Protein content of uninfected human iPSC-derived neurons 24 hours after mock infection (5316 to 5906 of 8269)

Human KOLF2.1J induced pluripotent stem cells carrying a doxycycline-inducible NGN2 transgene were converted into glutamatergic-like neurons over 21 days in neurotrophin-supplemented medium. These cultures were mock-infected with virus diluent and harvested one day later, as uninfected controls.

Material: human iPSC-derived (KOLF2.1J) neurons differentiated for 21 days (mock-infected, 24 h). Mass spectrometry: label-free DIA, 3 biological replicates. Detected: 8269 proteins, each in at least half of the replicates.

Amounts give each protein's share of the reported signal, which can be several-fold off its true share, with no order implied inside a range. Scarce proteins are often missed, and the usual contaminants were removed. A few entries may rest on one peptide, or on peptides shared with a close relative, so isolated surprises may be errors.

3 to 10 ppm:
ABCG1; ACBD5; ACTMAP; ACTR6; ACVR1; ACVR2B; ACY1; ADAM12; ADCK1; ADCY3; ADCY5; ADGRB2/ADGRB3; AFF4; AFG2B; AGPAT3; AJM1; AKAP13; AKT2; ALG12; AMZ2; ANKS1B; ANO5; ANO6.
AP4B1; AP4M1; AP5B1; AP5M1; APH1A; APTX; ARFRP1; ARHGEF16; ARHGEF40; ARMC5; ARSF; ARSK; ASB3; ASPHD1; ASPHD2; ATF7IP; ATG12; BACH1; BAD; BAG2; BAZ2A; BAZ2B; BCAS2.
BCL7C; BECN1; BEND3; BET1; BOD1L1; BORCS5; BRMS1L; BUD13; C12orf57; C1orf43; C2orf49; C6orf89; C9orf72; CAMKK1; CASZ1; CCDC12; CCDC25; CCDC9; CCP110; CD46; CDK2; CDR2L; CENPA.
CENPVL1/CENPVL3/CENPVL2; CHD1; CHMP4A; CHODL; CLEC16A; CLN3; CLP1; CLYBL; CNKSR2; CNNM3; COA1; COG7; COL18A1; COL1A2; COMMD10; COMMD9; COQ8B; COQ9; CPEB3; CPNE5/CPNE8; CPS1; CPTP; CRIPT.
CROCC; CRTAP; CSTF2/CSTF2T; CTH; CUEDC1; CUX1; CWC15; CXorf38; CXXC1; CXXC5; CYB5A; CYB5D2; CYB5R2; CYP2S1; DAXX; DCAF8; DCP1B; DCTD; DDX19B; DENND1A; DENND2A; DESI2; DFFA.
DFFB; DGCR2; DGKQ; DGKZ; DHX35; DHX40; DHX8; DIMT1; DIPK1B; DLL3; DMD; DNAAF10; DNTTIP2; DOC2A; DOLK; DPH1; DPH2; DPP8; DPY30; EEIG2; EHMT1; ELOA; ENTPD4.
EPDR1; EPHX2; ERCC3; ERGIC3; EXOSC3; F2R; FAIM; FAM107B; FAM110B; FAM151B; FAM162B; FAM167A; FAM200C; FAM210A; FAM234A; FAM76B; FASTKD1; FBXO38; FEM1B; FEZ1; FGF12; FGF2; FHIP1B.
FHL3; FKRP; FNDC10; FPGT; FUCA2; GALNT17; GARNL3; GATB; GBA3; GGACT; GGCX; GNA14; GNL2; GNL3L; GNPNAT1; GOLGA4; GOLGA8B/GOLGA8A; GPR155; GRIA1; GRIA2; GRK4; GRPEL2; GTF2A2.
GTF2E2; GTF2H3; GTPBP10; GTPBP6; GUCY1A1; HACD2; HACE1; HAT1; HCN2; HDAC5; HDAC8; HECA; HGF; HIC2; HIGD2A; HIRA; HMGCR; HPS6; HSD17B11; HUS1; HYPK; IFT122; IFT70A/IFT70B.
IGDCC3; IGSF21; IMP4; INF2; INPP5J; INSR; INTS10; INTS15; INTS2; INTS4; INTS6; INTS8; INTS9; IP6K1; ISCU; ISG20L2; ITGA6; ITPKC; ITSN2; JMY; JUND; KBTBD4; KBTBD7.
KCNC1; KCNJ6; KCTD5; KDM1B; KDM2B; KDM4A; KDM5B; KIAA1191; KIAA1217; KIF26B/KIF26A; KIF3C; KLHDC8A; KLHL11; KLHL18; KLHL3; KPNA5; LACTB2; LAGE3; LCMT2; LEO1; LIG1; LIG4; LIPE.
LMBR1; LPAR2; LPCAT2; LRCH3; LRFN5; LRP11; LRP1B; LRRC49; LRRC8C; LRRTM1; LRRTM4; LYAR; LZTR1; MAB21L1/MAB21L2; MAFF; MAGI3; MAN1A2; MAP2K5; MAP3K10; MAP3K4; MAPK8IP2; MBD1; MCM3AP.
MCRIP1; MED17; MED18; MED19; MED20; MEGF8; MEPCE; METTL21A; MGAT5; MIB1; MMTAG2; MOCS1; MORN4; MPND; MPP7; MRGBP; MRNIP; MRPL32; MRPL42; MRTFB/MRTFA/MYOCD; MSL1; MTA3; MTG1.
MTHFD2L; MTX3; MUL1; MVP; MYL3/MYL1; MYL6B; MYT1; MZT2A/MZT2B; NAA80; NADK; NADSYN1; NAV2; NCAPD2; NDC1; NDEL1; NDOR1; NDUFA1; NDUFA3; NDUFB1; NECAB1; NELL2; NEU1; NEURL4.
NFATC2IP; NGEF; NHERF2; NKAP; NMNAT2; NOCT; NOL7; NPDC1; NPRL3; NPTX1; NSMCE4A; NSUN4; OSTF1; OXNAD1; P3H1; PAK1IP1; PAN3; PAQR3; PARD3; PARN; PCDHA6/PCDHA8; PCDHB16; PCSK2.
PCYT1B; PDCD2; PDE1C; PDE4C; PEX1; PEX3; PHAX; PHF1; PHF20L1; PHF21A; PHKG2; PIAS1; PIEZO2; PIK3CB; PIK3R2; PIR; PJA2; PLA2G6; PLEKHA3; PLEKHM2; PLPPR2; PLS3; PNMA8B.
POLD2; POLR1E; POLR3A; POLR3B; POLR3C; POLRMT; POMT1; POMT2; PON2; PPHLN1; PPP1R12C; PPP2R1B; PPP2R2B; PRIM1; PRKAR1B; PRKCG; PRMT6; PSMG4; PTGIS; PTMA; PTPRN; PTRH1; PXYLP1.
R3HCC1L; RAB36; RAD54L2; RAI1; RAMAC; RANBP17; RARS2; RAVER1; RB1; RBAK/ZNF22/ZNF605/…; RBFOX3; RBMS3; RCAN3; RCE1; REEP6; RERE; RETREG1; RHOQ; RIC1; RICTOR; RIN1; RING1; RINT1.
RNASEL; RND3; RNF113B/RNF113A; RNF130; RNF220; RNF34; RNF41; RNF5; ROCK1; RPH3A; RPP25; RPP38; RPS6KA2; RPS6KA5/RPS6KA4; RPS6KC1; RPUSD2; RRAS; RRP8; RSL24D1; RTN4RL1; RXRB; S100A10; SAMD1.
SAMD8; SAP130; SCML2; SCRN2; SCUBE1; SCUBE3; SCYL3; SEC14L1; SEC24D; SEMA3E; SEMA6A; SENP8; SEPTIN10; SERINC5; SESN2/SESN3; SFSWAP; SFXN2; SGSM2; SGSM3; SH3BP5L; SHC2; SHISA2; SIDT2.
SIRT1; SLC11A2; SLC16A7; SLC1A3/SLC1A6; SLC22A15; SLC25A25; SLC25A27; SLC25A32; SLC25A44; SLC27A1; SLC2A6; SLC30A6; SLC35C1; SLC37A4; SLC43A3; SLC44A5; SLC4A1AP; SLC6A9; SLC7A3; SLC8A3; SLITRK1; SMARCAL1; SMARCD2.
SMC2; SMC4; SMC5; SMC6; SNIP1; SNRK; SNX14; SNX19; SOAT1; SORCS1; SORCS3; SPATA2L; SPATS2L; SPECC1; SPEN; SPR; SRBD1; SRSF8; STOML1; STRADA; STXBP5L; STXBP6; SYF2.
SYNGAP1; SYT6; TAB3; TAF6L; TANGO6; TATDN3; TBC1D14; TBC1D19; TBC1D25; TBC1D9; TDP2; THAP4; THG1L; THSD7B; TIAM1; TM9SF1; TMEM143; TMEM165; TMEM41A; TMEM50A; TMEM63C; TMEM9; TMOD3.
TOP3B; TRABD; TRAF4; TRAFD1; TRAK1; TRIM13; TRMT2A; TRMT61A; TSC22D1; TTC1; TTC13; TTC21B; TTC33; TTI2; TTLL1; TTN/ZC3H13; TXNDC16; UBE2J2; UBE3B; UBL4A; UBR7; ULBP3; UNC45A.
UNC5B; UNC5D; UNK; URB2; USP31; USP33; UTP14A; UXS1; VHL; VPS37A; VPS9D1; VSTM2L; WAPL; WDFY2; WDR19; WDR55; WFS1; WIZ; WTAP; XKR6; XYLT1; YTHDC2; ZBTB16.
ZC3H18; ZC3HAV1; ZC4H2; ZDHHC14; ZDHHC21; ZFAND2B; ZFYVE16; ZFYVE19; ZMAT2; ZNF316; ZNF318; ZNF462; ZNF629; ZNF689; ZNF787; ZSWIM8.